## Caenorhabditis elegans rars-2 Arginyl(R) Amino-acyl tRNA Synthetase

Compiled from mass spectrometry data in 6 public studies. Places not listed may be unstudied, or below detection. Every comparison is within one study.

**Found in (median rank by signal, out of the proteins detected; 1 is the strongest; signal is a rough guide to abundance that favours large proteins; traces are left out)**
• gonad | rank 1600 of 2500 (1 study)
• whole organism | rank 2800 of 4500 (2 studies, 2000 to 3600)
• whole animal | rank 3500 of 5500 (2 studies, 3300 to 3800)
• young adult | rank 3600 of 5400 (1 study)